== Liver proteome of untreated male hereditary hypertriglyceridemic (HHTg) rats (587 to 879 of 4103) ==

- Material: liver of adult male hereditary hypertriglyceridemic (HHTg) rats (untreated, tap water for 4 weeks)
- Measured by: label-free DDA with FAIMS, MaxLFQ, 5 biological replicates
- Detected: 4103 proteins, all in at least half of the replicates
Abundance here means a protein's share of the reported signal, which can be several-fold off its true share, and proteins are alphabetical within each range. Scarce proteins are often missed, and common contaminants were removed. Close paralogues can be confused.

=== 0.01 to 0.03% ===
- A0A0G2K8Q8
- A0A0G2K950
- Aadac
- Aars1
- Acad10
- Acad8
- Acat2
- Acox3
- Acsm2
- Acsm5
- Actn1
- Actr3
- Acy3
- Adhfe1
- Adi1
- Adsl
- Afmid
- Agmat
- Agxt
- Ahsg
- Aldh5a1
- Alyref
- Amdhd1
- Amt
- Anp32a
- Anxa4
- Anxa5
- Ap1b1
- Ap2a2
- Ap2b1
- Ap2m1
- Apmap
- Apoa1
- Aprt
- Arcn1
- Arf4
- Arpc4
- Asgr1
- Asgr2
- Aspg
- Atox1
- Atp1a1
- Atxn10
- Bbox1
- Blvra
- Ca2
- Calu
- Cand1
- Cast
- Cct3
- Cct5
- Cct7
- Cct8
- Cers2
- Cgn
- Cluh
- Cmbl
- Copa
- Copb1
- Cope
- Coq8a
- Coq9
- Cox6a1
- Cox7a2
- Cpped1
- Cpq
- Crp
- Cstb
- Ctsa
- Ctsb
- Ctsd
- Ctsh
- Ctsl
- Cyb5b
- Cyp2d10
- Cyp3a2
- Cyp4a14
- Cyp4f1
- Dao
- Dars1
- Dctn2
- Ddb1
- Ddx1
- Ddx3y
- Decr2
- Dhcr7
- Dhfr
- Dnaja1
- Dnajb11
- Dnajc3
- Dpp3
- Dpp4
- Eif2s3
- Endog
- Eprs1
- Erp29
- Fahd2a
- Fam114a1
- Fdxr
- Fgb
- Fkbp1a
- G6pc1
- Galm
- Gba
- Gcat
- Gchfr
- Gclc
- Gcsh
- Gdi1
- Gne
- Grpel1
- Gsdmd
- Gsr
- Gss
- Gstp1
- Gstt1
- H1-0
- H1-4
- H6pd
- Hdlbp
- Hibch
- Hmgb1
- Hnrnpab
- Hnrnpd
- Hnrnpk
- Hnrnpu
- Hprt1
- Hsd17b2
- Hsd17b6
- Hykk
- Iah1
- Igtp
- Iqgap1
- Isoc1
- Itpa
- Jup
- Kmo
- Kpnb1
- Lgals5
- Lgals9
- Lman1
- Lman2
- Lmna
- Lmod3
- LOC683884
- LOC685596
- Lonp1
- Macroh2a1
- Manf
- Mccc2
- Mmut
- Mogs
- Mpc1
- Mpc2
- Msra
- Mt-nd2
- Mtpn
- Mtrex
- Mug1
- Myh10
- Myh14
- Myl12b
- Naca
- Napa
- Ndufa12
- Ndufa13
- Ndufa2
- Ndufa5
- Ndufa6
- Ndufa9
- Ndufb10
- Ndufb11
- Ndufs1
- Ndufs2
- Ndufs3
- Ndufs4
- Ndufs6
- Nectin4
- Nedd8
- Nipsnap3b
- Nit1
- Nnmt
- Nqo1
- Nucb2
- Pa2g4
- Pabpc1
- Pafah1b2
- Pak2
- Pcbp2
- Pcyt2
- Pdha1
- Pdhb
- Pgls
- Pi4ka
- Picalm
- Plec
- Ppa2
- Prkcsh
- Prodh
- Prpf38b
- Psma4
- Psmb1
- Psmb3
- Psmb4
- Psmc3
- Psmc5
- Psmd3
- Ptbp1
- Ptges3
- Rab11b/Rab11a
- Rac1
- Rad23b
- Ran
- Rdx
- Reep6
- Retsat
- RGD1309362
- Rmdn3
- Rnh1
- Ros1
- Rpl10
- Rpl15
- Rpl21
- Rpl23
- Rpl27a
- Rpl30
- Rpl32
- Rpl38
- Rpl39
- Rps10
- Rps21
- Rps23
- Rps29
- Rps5
- Rtcb
- Rundc1
- Sccpdh
- Scly
- Scrn2
- Sec13
- Sec14l2
- Sec22b
- Sec23a
- Sec61a1
- Sec61b
- Serpina3l
- Sh2d4a
- Shpk
- Slc10a1
- Slc25a12
- Slc4a1
- Slc4a1ap
- Spr
- Sptan1
- Sqor
- Srd5a1
- Ssr4
- St13
- Stip1
- Tars1
- Tbl2
- Tcp1
- Tecr
- Tfg
- Timm44
- Tln1
- Tmed10
- Tmed7
- Tmt1a
- Tpp1
- Trap1
- Ttr
- Txndc17
- Txnrd1
- Txnrd2
- Ube2n
- Ufm1
- Ugt1a5/Ugt1a2
- Ugt2b1
- Ugt2b34l1
- Uqcrq
- Urad
- Uso1
- Vat1
- Vcl
- Vdac3
- Vim
- Vps13c
- Xylb
- Ybx1
- Ywhab
- Ywhag
- Ywhaq